## Phosphoproteome of rat L6 myotubes treated with aripiprazole [1-251 of 1007]

Rat L6 myotubes were exposed to aripiprazole, one of several small molecules screened as potential mimics of exercise signalling in muscle. Aripiprazole is an antipsychotic drug that acts as a partial agonist at dopamine D2 receptors and also has effects on mitochondrial function. Phosphopeptides from whole-cell lysates were quantified by label-free mass spectrometry and compared with untreated myotubes.

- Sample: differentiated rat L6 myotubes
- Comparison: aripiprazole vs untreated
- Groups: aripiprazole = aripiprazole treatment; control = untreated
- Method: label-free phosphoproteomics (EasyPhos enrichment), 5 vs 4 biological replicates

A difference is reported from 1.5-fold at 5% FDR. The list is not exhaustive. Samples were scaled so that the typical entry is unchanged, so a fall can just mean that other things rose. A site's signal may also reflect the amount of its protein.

Of 9446 phosphorylation sites tested, 622 were higher and 385 lower in “aripiprazole” than in “control”.

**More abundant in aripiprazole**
gene_name,residue,accession,fold_change,same_direction_in
Slc12a2,S73,E9PTX9,31×,5/5
Arhgap35,S770,P81128,30×,5/5
Arhgap35,S773,P81128,29×,5/5
Arfip1,S39,Q9JHU5,27×,5/5
Snx17,S440,Q6AYS6,25×,5/5
Ostm1,S329,Q4QQU9,18×,5/5
Stim1,S257,P84903,15×,5/5
Golga3,S239,A0A0G2K5A4,15×,5/5
Coro7,S462,O35828,14×,5/5
Rragc,S381,Q0D2L6,13×,5/5
Coro7,S459,O35828,12×,5/5
Map4k4,S964,A0A0G2K7W4,12×,5/5
Aak1,S847,P0C1X8,11×,5/5
Wiz,S328,D3ZQQ2,10×,2/2
Sh3pxd2a,S368,D3ZMW5,10×,4/4
Numa1,S1763,F1LW91,10×,3/3
Tomm20,S135,Q62760,10×,5/5
Golga4,S124,Q5U4E6,10×,5/5
Gps1,S463,P97834,9.9×,5/5
Golga4,S121,Q5U4E6,9.8×,4/4
Pdxdc1,S563,A0A0G2K7V9,9.6×,5/5
Raph1,T190,D4ADX8,8.8×,5/5
Tomm20,S138,Q62760,8.7×,5/5
Cacnb1,S190,P54283,8.5×,5/5
Map4k4,S961,A0A0G2K7W4,8.4×,5/5
Kcnq5,S562,F1LSD6,8.2×,4/4
Cog3,S511 and/or S514,Q5XHZ8,7.4×,5/5
Optn,S188,Q8R5M4,7.3×,5/5
Gps1,T459,P97834,7.2×,5/5
Rragc,S384,Q0D2L6,7.1×,5/5
Vim,S430,P31000,7.1×,5/5
Stx8,S102,Q9Z2Q7,7×,5/5
Rufy1,S475,F1LR42,7×,5/5
Tcp11l2,S26 and/or S29,Q568Z0,6.8×,4/4
Ampd2,S135,Q02356,6.6×,5/5
Sgca,S377,D3ZDQ9,6.6×,5/5
Trak1,S202,D4ACC5,6.6×,4/4
Tagln2,S163,Q5XFX0,6.5×,5/5
Mtfr1l,S107,Q5XII9,6.5×,4/4
Tom1,S405,Q5XI21,6.4×,5/5
Acap2,S576,Q5FVC7,6.3×,5/5
Epb41l2,S89,D3ZAY7,6.3×,2/2
Map4,S902,Q5M7W5,6.3×,5/5
Ahnak,S111,A0A0G2JUA5,6.2×,5/5
Arhgef7,S7,O55043,6.2×,5/5
Rapgef1,S473,F1M8L9,6.1×,5/5
Acap2,S573,Q5FVC7,6.1×,4/4
Nes,S1131,P21263,6×,5/5
Usp32,S1193,D3ZBB7,5.9×,5/5
Numa1,S1760,F1LW91,5.9×,4/4
Trak1,S199,D4ACC5,5.7×,5/5
Aak1,S653,P0C1X8,5.6×,5/5
Sh3bp5,S420,Q91Y80,5.5×,5/5
Rab11fip5,S139,A0A0G2K1W1,5.5×,5/5
Optn,S557,Q8R5M4,5.4×,5/5
Aak1,S851,P0C1X8,5.4×,5/5
Clasp1,S541,A0A0G2JTD7,5.4×,5/5
Clasp1,S544,A0A0G2JTD7,5.4×,5/5
Ehbp1l1,S1363,A0A0G2K6R8,5.3×,5/5
Dmxl1,T1287,D4AA13,5.2×,4/4
RGD1311783,S45,D3ZLX2,5.2×,5/5
Prkab2,S107,Q9QZH4,5.1×,5/5
Slc9a1,T607,P26431,5.1×,4/4
Ahnak2,T121,F1LUD3,5.1×,4/4
Slc9a1,S603,P26431,5×,5/5
Ppp1r13l,S102,F1LW07,5×,5/5
Rab11fip5,S136,A0A0G2K1W1,4.9×,5/5
Prkaa1,S524,P54645,4.9×,4/4
Nes,S1216,P21263,4.9×,5/5
Frmd4b,S676,F1LZB7,4.9×,4/4
Sun1,S121,A0A0G2K016,4.9×,5/5
Rabep1,S416,O35550,4.9×,5/5
Slc2a13,S44 and/or S47,Q921A2,4.7×,5/5
Sun1,S124,A0A0G2K016,4.7×,5/5
Dmxl1,S1288,D4AA13,4.6×,5/5
Vps26b,S304,B1WBS4,4.6×,5/5
Slc9a1,S606,P26431,4.6×,5/5
Slc9a1,S609,P26431,4.6×,5/5
Nes,T624,P21263,4.5×,5/5
Septin9,S93,Q9QZR6,4.4×,4/4
Ulk1,S640,D3ZMG0,4.4×,4/4
Ahnak,S1319,A0A0G2JUA5,4.4×,5/5
Slc4a7,S404,Q9R1N3,4.4×,2/2
Spag9,S242,E9PSJ4,4.3×,5/5

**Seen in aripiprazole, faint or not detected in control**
gene,site,accession,replicates_detected
Osbpl9,S164,A0A0G2K9H3,5/5
Tns1,S893,F1LN42,4/5
Osbpl9,S161,A0A0G2K9H3,5/5
Igf2bp2,S162,D3ZWZ6,4/5
Akap1,S103,O88884,5/5
Tanc1,S1671,Q6F6B3,5/5
AABR07034438.1,S214,D3ZCR9,5/5
Bcl7c,S97,D3ZUL4,4/5
Ei24,S320,Q4KM77,5/5
AABR07034438.1,S206,D3ZCR9,5/5
Psmc4,S21 and/or T25,Q63570,4/5
Tns1,T896,F1LN42,4/5
Snx16,S298,P57769,5/5
Pard3b,S749,F1LW22,4/5
Ahnak,S5171,A0A0G2JUA5,5/5
Dmxl2,S932,F1M3W5,5/5
Dmxl2,S934,F1M3W5,5/5
Map1a,S1897,P34926,5/5
Prrc2a,T1090,Q6MG48,5/5
Naca,S526,M0R9L0,5/5
Dmxl2,S931,F1M3W5,4/5
Mast3,S715 and/or S716,D3ZL30,5/5
Tcf12,S583,P51514,5/5
Slc4a7,S386,Q9R1N3,4/5
Golga3,S242,A0A0G2K5A4,5/5
Stim2,S658,D4A5X1,5/5
Lamtor1,S63,Q6P791,5/5
Atp7a,S1478,P70705,4/5
Dop1a,S1225,D4A0Y2,5/5
Gapvd1,S1102,D4A022,4/5
Zdhhc8,S624,Q2THW6,4/5
Tanc1,S1668,Q6F6B3,5/5
Itgb1bp1,S37,B5DFL3,4/5
Osbpl11,S21,B5DF74,5/5
Pnpla7,S1277 and/or T1281,Q5BK26,4/5
Cdkn2aip,S319,Q5U2X0,5/5
Ahnak,T5012,A0A0G2JUA5,4/5
Rab11fip5,S807,A0A0G2K1W1,4/5
Ahnak,S5097,A0A0G2JUA5,5/5
Macf1,S1578,D3ZHV2,5/5
Slc15a4,S279,O09014,5/5
Nes,S1247,P21263,4/5
Slc9a1,S701,P26431,5/5
Pak3,S156,Q62829,4/5
Pja2,S320,Q63364,5/5
Dennd4c,S986,A0A0G2K089,5/5
Fnip1,S194 and/or S195,F1LUD4,4/5
Arfip1,S36,Q9JHU5,4/5
Lamtor1,S39,Q6P791,5/5
Naca,S524,M0R9L0,5/5
Zdhhc5,S345,Q2THW7,5/5
Nek9,S734,A0A0G2K8N9,4/5
Dop1b,S595,A0A0G2JXD9,5/5
Ripk2,S530,G3V783,5/5
Rptor,S719,D3ZDU2,4/5
Tcof1,S577,D4A206,4/5
Stard13,S183,D3ZU63,4/5
Mtdh,S250,Q9Z1W6,4/5
Cyld,S415 and/or S419,Q66H62,5/5
Cobl,S265,D3ZUI5,4/5
Dop1b,S588,A0A0G2JXD9,4/5
Tlk2,S115,F1LPP2,5/5
Spats2,S189,F1LX68,5/5
Virma,S1577,D3ZKC9,4/5
Snx29,S447 and/or S452,D3ZMN5,4/5
Basp1,S212,Q05175,5/5
Trip11,S633,D4ABD7,4/5
Cdc42bpb,S988,Q7TT49,5/5
Svil,S345,F1M155,5/5
Pnpla2,S422,P0C548,5/5
Ranbp2,S2403,D4A054,5/5
Evi5l,S205,A0A0G2K1A4,4/5
Ahnak,S572,A0A0G2JUA5,5/5
Prrx1,T71,P63014,4/5
Pan3,S45,D4ADM2,4/5
Lamtor1,S42,Q6P791,5/5
Sec22b,S168,Q4KM74,5/5
Igfbp4,S251,P21744,5/5
Bicd2,S606,Q712J3,4/5
Bicd2,S608,Q712J3,4/5
Mtor,S1261,P42346,5/5
Golgb1,S2923,G3V6A8,4/5
Cdc42bpb,S992,Q7TT49,4/5
Dmxl2,S937,F1M3W5,5/5

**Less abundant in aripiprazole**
symbol,residue,accession,fold_change,same_direction_in
Nes,S388,P21263,36×,3/3
Srsf4,S251,G3V798,32×,4/4
Ttc7b,S364,F1LUY5,27×,2/2
Zc3h18,S837,Q6TQE1,14×,3/3
Suds3,S237,M0RBT5,12×,4/4
Tfeb,S122,F7F5J1,11×,4/4
Tfeb,S114,F7F5J1,11×,4/4
Zdhhc5,S425,Q2THW7,11×,2/2
Tra2b,S99,P62997,9.6×,5/5
Svil,S502,F1M155,8.9×,3/3
Elac2,S800,Q8CGS5,7.6×,2/2
Frmd4b,T919,F1LZB7,7.4×,4/4
Erbin,S889,M0R9T2,6.5×,3/3
Tra2a,S75,B1WC25,6.4×,4/4
Limk1,S298,P53669,5.6×,2/2
Thoc2,S1219,F1M0V4,5.4×,2/2
Spry2,S114,Q5HZA2,5.4×,2/2
Sh3pxd2a,S978,D3ZMW5,5.2×,5/5
Dennd5a,T1079 and/or S1085,G3V7Q0,5.2×,3/3
Frmd4b,S916,F1LZB7,5.2×,3/3
Gigyf2,S26,A0A096MKC0,5×,5/5
Akap13,S2676,F1M3G7,4.9×,5/5
Rps6kb1,S447,P67999,4.9×,5/5
Fhip1b,S530,Q66H54,4.8×,5/5
Eef2k,S469,P70531,4.8×,5/5
Eef2k,S70,P70531,4.6×,5/5
Fgd6,S227,A0A0G2K7L6,4.6×,3/3
Nedd4l,S380,A0A0G2JUY1,4.6×,5/5
Eef2k,S73,P70531,4.6×,5/5
Cirbp,S150,P60825,4.4×,3/3
Rps6kb1,S441 and/or T444,P67999,4.4×,2/2
Serinc3,S367 and/or S371,Q5U2V2,4.3×,3/3
Map1b,S1389 and/or S1393,P15205,4.1×,2/2
Cttnbp2nl,S484,D4A8X8,4×,4/4
Rnf20,S522,D3ZYQ9,4×,3/3
Akap13,S2668,F1M3G7,4×,5/5
Styxl2,S963,D3ZRM0,4×,4/4
Jmy,S129 and/or S133,M0R8J3,3.9×,3/3
Fhip1b,T721,Q66H54,3.9×,2/2
Trip12,S1020,F1LP64,3.8×,4/4
Nav1,S1087,D4A5I4,3.8×,4/4
Nes,S629,P21263,3.8×,5/5
Des,S25 and/or S28,P48675,3.8×,3/3
Rbm5,S621,B2GV05,3.8×,2/2
Ptpdc1,S392 and/or S394,D4ACD9,3.7×,3/3
Fhip1b,S543,Q66H54,3.7×,5/5
Camk2g,S325,P11730,3.7×,4/4
Lmod2,T390,A1A5Q0,3.7×,5/5
Itprid2,S326 and/or S330,D3ZLC3,3.6×,5/5
Mast2,S980,D3ZAR2,3.6×,5/5
Rprd2,S590,A0A0G2JTD1,3.6×,5/5
Mast2,S977,D3ZAR2,3.6×,5/5
Styxl2,T627,D3ZRM0,3.5×,5/5
Camlg,S88,Q6DGG9,3.5×,4/4
Itprid2,S738,D3ZLC3,3.4×,2/2
Rbm6,S1019,D4ACW0,3.4×,4/4
Tra2b,S16 and/or S18,P62997,3.4×,4/4
Srpk2,T491,B1WBT4,3.4×,3/3
Cux1,S1200,P53565,3.3×,4/4
Nedd4l,S384,A0A0G2JUY1,3.3×,5/5
Rab11fip5,T748,A0A0G2K1W1,3.3×,5/5
Atg2b,S286,F1MAF8,3.3×,5/5
Tfeb,S134,F7F5J1,3.3×,3/3
Atn1,S732 and/or S739 and/or S741,P54258,3.3×,2/2
Itprid2,S740,D3ZLC3,3.3×,3/3
Mast4,S1098,M0R3L1,3.3×,5/5
Mast4,S1096,M0R3L1,3.3×,5/5
Tor1aip1,S231,Q5PQX1,3.3×,5/5
Hspb8,S24,Q9EPX0,3.3×,5/5
Arpc1b,S310,O88656,3.2×,4/4
Cttnbp2nl,S481,D4A8X8,3.2×,5/5
Enah,T462,A0A0G2K6I4,3.2×,3/3
Fhip1b,S716,Q66H54,3.2×,5/5
Hmga1,S34,Q8K585,3.2×,3/3
Trio,S2433,F1M0Z1,3.2×,4/4
Rragc,S15,Q0D2L6,3.2×,2/2
Hnrnpm,S578,Q62826,3.2×,5/5
Svil,S298,F1M155,3.1×,3/3
Svil,S299,F1M155,3.1×,3/3
Dlg5,S973,D4A3K3,3.1×,3/3
Dlg5,S970,D4A3K3,3.1×,3/3
Tbc1d10b,S670,D3ZSY8,3.1×,5/5
Svil,S1040,F1M155,3.1×,4/4

Phosphorylation of transcription factor EB at S114 and S122 and of S6 kinase 1 at S447 was lower, while Raptor S719 was detected only in treated cells, pointing to altered mTORC1 signalling. Several sites on SR-type splicing regulators such as Srsf4, Tra2a and Tra2b also fell.